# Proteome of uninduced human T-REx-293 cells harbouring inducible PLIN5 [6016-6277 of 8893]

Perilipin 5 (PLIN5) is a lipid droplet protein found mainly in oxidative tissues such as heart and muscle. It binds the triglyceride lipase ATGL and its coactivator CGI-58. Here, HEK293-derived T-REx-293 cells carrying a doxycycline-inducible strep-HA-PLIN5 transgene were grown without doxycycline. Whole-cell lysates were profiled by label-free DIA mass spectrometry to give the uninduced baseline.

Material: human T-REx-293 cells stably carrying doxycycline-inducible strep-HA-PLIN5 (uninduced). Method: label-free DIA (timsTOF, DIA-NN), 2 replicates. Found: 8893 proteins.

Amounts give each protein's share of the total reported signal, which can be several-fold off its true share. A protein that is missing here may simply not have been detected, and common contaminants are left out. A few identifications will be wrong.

| Gene | Accession | Amount (ppm) |
| --- | --- | --- |
| ZNF292 | O60281 | 17 |
| ARFGEF3 | Q5TH69 | 17 |
| ANKRD13A | Q8IZ07 | 17 |
| SLC31A1 | O15431 | 17 |
| SP3 | Q02447 | 17 |
| GKAP1 | Q5VSY0 | 17 |
| ACHE | P22303 | 17 |
| STBD1 | O95210 | 17 |
| PYURF | Q96I23 | 17 |
| POM121 | Q96HA1 | 17 |
| EXTL3 | O43909 | 17 |
| SERGEF | Q9UGK8 | 17 |
| SYNJ1 | O43426 | 17 |
| IL17RA | Q96F46 | 17 |
| MICOS10 | Q5TGZ0 | 17 |
| FBXO46 | Q6PJ61 | 17 |
| MFSD1 | Q9H3U5 | 17 |
| MARK1 | Q9P0L2 | 17 |
| SLC17A5 | Q9NRA2 | 17 |
| GTPBP8 | Q8N3Z3 | 17 |
| GOLGA1 | Q92805 | 17 |
| MIEF1 | Q9NQG6 | 17 |
| POLR2L | P62875 | 17 |
| KLHL12 | Q53G59 | 17 |
| TMEM186 | Q96B77 | 17 |
| ITFG1 | Q8TB96 | 17 |
| ZC3H10 | Q96K80 | 17 |
| HERC4 | Q5GLZ8 | 17 |
| CDS1 | Q92903 | 17 |
| ARHGAP29 | Q52LW3 | 17 |
| MYO9B | Q13459 | 17 |
| FAM120C | Q9NX05 | 17 |
| NPRL3 | Q12980 | 17 |
| ADAM17 | P78536 | 17 |
| MAPK13 | O15264 | 17 |
| TAF1B | Q53T94 | 17 |
| TTC21B | Q7Z4L5 | 17 |
| DOCK9 | Q9BZ29 | 17 |
| FRK | P42685 | 17 |
| RUSC1 | Q9BVN2 | 17 |
| FNDC3B | Q53EP0 | 17 |
| CBX4 | O00257 | 17 |
| TAF4 | O00268 | 17 |
| SYVN1 | Q86TM6 | 17 |
| EXOC6B | Q9Y2D4 | 17 |
| EHBP1 | Q8NDI1 | 17 |
| ZNHIT1 | O43257 | 17 |
| YIPF4 | Q9BSR8 | 17 |
| CRADD | P78560 | 17 |
| APBB1 | O00213 | 17 |
| MAPRE3 | Q9UPY8 | 17 |
| ZFX | P17010 | 17 |
| CDX2 | Q99626 | 17 |
| MAPK12 | P53778 | 17 |
| ITM2B | Q9Y287 | 17 |
| TRAF6 | Q9Y4K3 | 17 |
| SLC26A2 | P50443 | 17 |
| FOXO1 | Q12778 | 17 |
| SH3RF1 | Q7Z6J0 | 17 |
| ORC1 | Q13415 | 17 |
| AGGF1 | Q8N302 | 17 |
| STING1 | Q86WV6 | 17 |
| GPATCH2 | Q9NW75 | 17 |
| ASNSD1 | Q9NWL6 | 17 |
| MDP1 | Q86V88 | 17 |
| MNX1 | P50219 | 17 |
| SNX15 | Q9NRS6 | 17 |
| CSTF2T | Q9H0L4 | 17 |
| CCDC18 | Q5T9S5 | 17 |
| SH2B1 | Q9NRF2 | 17 |
| PTOV1 | Q86YD1 | 17 |
| PDCD7 | Q8N8D1 | 17 |
| ARHGEF18 | Q6ZSZ5 | 17 |
| ZNF48 | Q96MX3 | 17 |
| RC3H1 | Q5TC82 | 17 |
| TXNL4B | Q9NX01 | 17 |
| FAM135A | Q9P2D6 | 17 |
| TRMT10A | Q8TBZ6 | 17 |
| SLC9A6 | Q92581 | 17 |
| CEP76 | Q8TAP6 | 17 |
| TENT4A | Q5XG87 | 17 |
| ATP9A | O75110 | 17 |
| GALNT14 | Q96FL9 | 17 |
| MAP4K3 | Q8IVH8 | 17 |
| DGLUCY | Q7Z3D6 | 17 |
| DXO | O77932 | 17 |
| ZNF780B | Q9Y6R6 | 17 |
| EMB | Q6PCB8 | 17 |
| ARB2A | Q8WUF8 | 17 |
| SERF1A | O75920 | 17 |
| KANSL2 | Q9H9L4 | 17 |
| RUNX3 | Q13761 | 17 |
| OMA1 | Q96E52 | 17 |
| RAD9A | Q99638 | 17 |
| LLGL2 | Q6P1M3 | 17 |
| C9orf40 | Q8IXQ3 | 17 |
| CIBAR1 | A1XBS5 | 17 |
| HEATR5A | Q86XA9 | 17 |
| WDR47 | O94967 | 17 |
| HOXC13 | P31276 | 17 |
| DNAJC6 | O75061 | 17 |
| KXD1 | Q9BQD3 | 17 |
| GTF2A1 | P52655 | 17 |
| ATPAF2 | Q8N5M1 | 17 |
| PIAS1 | O75925 | 17 |
| TAOK3 | Q9H2K8 | 17 |
| FBXW4 | P57775 | 17 |
| NUFIP1 | Q9UHK0 | 17 |
| USP20 | Q9Y2K6 | 17 |
| FAM76A | Q8TAV0 | 17 |
| CEP104 | O60308 | 17 |
| APTX | Q7Z2E3 | 17 |
| SOWAHC | Q53LP3 | 17 |
| XYLB | O75191 | 17 |
| RAB3B | P20337 | 17 |
| SHPRH | Q149N8 | 17 |
| ALKBH3 | Q96Q83 | 17 |
| TLE1 | Q04724 | 17 |
| PER3 | P56645 | 17 |
| FAM133B | Q5BKY9 | 17 |
| ZKSCAN8 | Q15776 | 17 |
| FDX2 | Q6P4F2 | 17 |
| CEP20 | Q96NB1 | 17 |
| MTCL1 | Q9Y4B5 | 17 |
| F13A1 | P00488 | 17 |
| SUPT7L | O94864 | 17 |
| INPP5F | Q9Y2H2 | 17 |
| CYREN | Q9BWK5 | 17 |
| PSD3 | Q9NYI0 | 17 |
| MAP3K3 | Q99759 | 17 |
| L3MBTL2 | Q969R5 | 17 |
| FAM204A | Q9H8W3 | 17 |
| POMT2 | Q9UKY4 | 17 |
| C2orf69 | Q8N8R5 | 17 |
| SNX11 | Q9Y5W9 | 17 |
| GPX7 | Q96SL4 | 17 |
| SEZ6L2 | Q6UXD5 | 17 |
| C1GALT1C1 | Q96EU7 | 17 |
| SALL2 | Q9Y467 | 16 |
| UNK | Q9C0B0 | 16 |
| SIL1 | Q9H173 | 16 |
| IVNS1ABP | Q9Y6Y0 | 16 |
| PDK2 | Q15119 | 16 |
| NHEJ1 | Q9H9Q4 | 16 |
| ENTPD6 | O75354 | 16 |
| ZBED1 | O96006 | 16 |
| P3H4 | Q92791 | 16 |
| GORASP1 | Q9BQQ3 | 16 |
| ZFAND6 | Q6FIF0 | 16 |
| ANKRD16 | Q6P6B7 | 16 |
| RBP1 | P09455 | 16 |
| PLEKHA3 | Q9HB20 | 16 |
| DCAF5 | Q96JK2 | 16 |
| MICB | Q29980 | 16 |
| AZI2 | Q9H6S1 | 16 |
| ARHGAP8 | P85298 | 16 |
| TRAPPC12 | Q8WVT3 | 16 |
| TFAP2A | P05549 | 16 |
| MED13 | Q9UHV7 | 16 |
| ADAT3 | Q96EY9 | 16 |
| N4BP2L2 | Q92802 | 16 |
| CDT1 | Q9H211 | 16 |
| CCDC106 | Q9BWC9 | 16 |
| RNF187 | Q5TA31 | 16 |
| ZNF224 | Q9NZL3 | 16 |
| SYNM | O15061 | 16 |
| TOPORS | Q9NS56 | 16 |
| FIRRM | Q9NSG2 | 16 |
| MAP3K2 | Q9Y2U5 | 16 |
| C18orf32 | Q8TCD1 | 16 |
| GRN | P28799 | 16 |
| ALKBH4 | Q9NXW9 | 16 |
| ATF6B | Q99941 | 16 |
| KBTBD7 | Q8WVZ9 | 16 |
| UQCC4 | Q4G0I0 | 16 |
| CHDH | Q8NE62 | 16 |
| ADCY6 | O43306 | 16 |
| PGR | P06401 | 16 |
| TCF4 | P15884 | 16 |
| SLC30A5 | Q8TAD4 | 16 |
| SUMF1 | Q8NBK3 | 16 |
| PJA2 | O43164 | 16 |
| CDK13 | Q14004 | 16 |
| FHIP1B | Q8N612 | 16 |
| GRB10 | Q13322 | 16 |
| MED19 | A0JLT2 | 16 |
| TRPS1 | Q9UHF7 | 16 |
| C1GALT1 | Q9NS00 | 16 |
| PLEKHH3 | Q7Z736 | 16 |
| AP5M1 | Q9H0R1 | 16 |
| CACHD1 | Q5VU97 | 16 |
| AHCYL2 | Q96HN2 | 16 |
| CDK5RAP2 | Q96SN8 | 16 |
| ELF1 | P32519 | 16 |
| ARRDC1 | Q8N5I2 | 16 |
| EGFR | P00533 | 16 |
| ARHGAP11A | Q6P4F7 | 16 |
| SH3KBP1 | Q96B97 | 16 |
| NCOA7 | Q8NI08 | 16 |
| NKTR | P30414 | 16 |
| KIZ | Q2M2Z5 | 16 |
| PCGF5 | Q86SE9 | 16 |
| SORBS1 | Q9BX66 | 16 |
| DGKH | Q86XP1 | 16 |
| ATP13A3 | Q9H7F0 | 16 |
| SNTB1 | Q13884 | 16 |
| FOXJ3 | Q9UPW0 | 16 |
| OSBPL1A | Q9BXW6 | 16 |
| TRAPPC9 | Q96Q05 | 16 |
| DNTTIP1 | Q9H147 | 16 |
| BLTP3B | A0JNW5 | 16 |
| EIF4EBP2 | Q13542 | 16 |
| TENM3 | Q9P273 | 16 |
| FAS | P25445 | 16 |
| SUV39H1 | O43463 | 16 |
| CEP120 | Q8N960 | 16 |
| NKAPD1 | Q6ZUT1 | 16 |
| SRSF12 | Q8WXF0 | 16 |
| CALCOCO1 | Q9P1Z2 | 16 |
| OTUD7B | Q6GQQ9 | 16 |
| TCF12 | Q99081 | 16 |
| STAMBPL1 | Q96FJ0 | 16 |
| ABHD16A | O95870 | 16 |
| BRD9 | Q9H8M2 | 16 |
| CHCHD2 | Q9Y6H1 | 16 |
| TIAM1 | Q13009 | 16 |
| CCDC186 | Q7Z3E2 | 16 |
| DOCK5 | Q9H7D0 | 16 |
| ZFPL1 | O95159 | 16 |
| HOXD3 | P31249 | 16 |
| FHIT | P49789 | 16 |
| TANC2 | Q9HCD6 | 16 |
| TGFB1 | P01137 | 16 |
| NR2C2 | P49116 | 16 |
| ESCO2 | Q56NI9 | 16 |
| COPRS | Q9NQ92 | 16 |
| HECA | Q9UBI9 | 16 |
| MLKL | Q8NB16 | 16 |
| HUS1 | O60921 | 16 |
| KIAA1217 | Q5T5P2 | 16 |
| PHF20L1 | A8MW92 | 16 |
| AKIRIN2 | Q53H80 | 16 |
| AMOT | Q4VCS5 | 16 |
| MCC | P23508 | 16 |
| CRY2 | Q49AN0 | 16 |
| ARHGAP19 | Q14CB8 | 16 |
| PODXL2 | Q9NZ53 | 16 |
| CASKIN2 | Q8WXE0 | 16 |
| ATF6 | P18850 | 16 |
| PRR11 | Q96HE9 | 16 |
| IRF5 | Q13568 | 16 |
| LDLRAP1 | Q5SW96 | 16 |
| KCTD5 | Q9NXV2 | 16 |
| ATG101 | Q9BSB4 | 16 |
| INSR | P06213 | 16 |
| ABL1 | P00519 | 16 |
| TUBGCP5 | Q96RT8 | 16 |
| RAPH1 | Q70E73 | 16 |
| FBXO5 | Q9UKT4 | 16 |
| TNFRSF10D | Q9UBN6 | 16 |
| LAMTOR5 | O43504 | 16 |
| DUSP11 | O75319 | 16 |